Title: Folate-like transporter 2 (folt-2), Caenorhabditis elegans [O45166]

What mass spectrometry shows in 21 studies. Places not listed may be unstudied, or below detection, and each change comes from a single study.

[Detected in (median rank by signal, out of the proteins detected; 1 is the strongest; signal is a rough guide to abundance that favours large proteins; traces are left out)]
- gravid adult; no. 280 of 3400 (1 study)
- intestine; no. 450 of 2100 (1 study)
- whole animal; no. 840 of 5500 (2 studies, 790 to 880)
- whole body; no. 1100 of 5100 (7 studies, 420 to 2300)
- L4 larva; no. 1200 of 6000 (1 study)
- whole organism; no. 1400 of 4800 (4 studies, 670 to 2400)
- young adult; no. 2500 of 5200 (2 studies, 2400 to 2700)

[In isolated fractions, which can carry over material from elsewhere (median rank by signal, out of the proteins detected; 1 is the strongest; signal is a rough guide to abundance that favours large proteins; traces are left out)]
- L4 larva, mitochondria; no. 410 of 5900 (1 study)

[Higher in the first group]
- insoluble fraction of lysate from non-synchronized hsp-17 deletion Caenorhabditis elegans heated at 37 °C; added Hsp16.2 vs no added chaperone: 2.1-fold (n=4)

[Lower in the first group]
- single whole adult Caenorhabditis elegans worms; adult day 10 vs adult day 5: 1.7-fold (n=10)
- insoluble protein aggregates from Caenorhabditis elegans; day 6 vs day 0, wild type: 3.4-fold (n=3)
- whole Caenorhabditis elegans worms; ufd-3 mutant vs wild type: 1.8-fold (n=3)
- insoluble fraction of lysate from non-synchronized hsp-17 deletion Caenorhabditis elegans heated at 37 °C; added Sip1 vs no added chaperone: 3-fold (n=4)
- whole adult C. elegans worms; day 15 vs day 1 of adulthood, wild type: 29-fold (n=4)
- whole adult Caenorhabditis elegans worms fed E. coli HT115; ncl-1 RNAi vs control RNAi at adult day 2: 2.9-fold (n=5)
- whole adult Caenorhabditis elegans worms fed E. coli HT115; ncl-1 RNAi vs control RNAi at adult day 6: 2.9-fold (n=5)
- whole adult Caenorhabditis elegans worms fed E. coli HT115; ncl-1 RNAi vs control RNAi at adult day 12: 2.4-fold (n=5)
- whole adult Caenorhabditis elegans worms fed E. coli HT115; adult day 12 vs adult day 2, both control RNAi: 3.6-fold (n=5)
- whole wild-type Caenorhabditis elegans worms grown on E. coli; metformin (100 mM) vs untreated, in wild-type worms: 1.9-fold (n=3)

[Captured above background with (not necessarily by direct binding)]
- GFP-Trap pull-downs from Caenorhabditis elegans; GCN-1 pull-down vs N2 control: quantified only in GCN-1 IP (n=3)
- streptavidin pull-downs of biotinylated proteins from whole L4/young adult Caenorhabditis elegans MP3 strain; SUTU-7::TurboID pull-down in maco-1 mutant vs SEC-61.B TurboID control: 2.1-fold (n=3)

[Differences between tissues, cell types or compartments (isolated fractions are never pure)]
- Caenorhabditis elegans; gonad vs intestine, single-worm tissue: 27-fold lower (n=6)
- Caenorhabditis elegans; gonad vs intestine, tissue pooled from five worms: 280-fold lower (n=4)
- Caenorhabditis elegans; gonad vs intestine: 44-fold lower (n=3)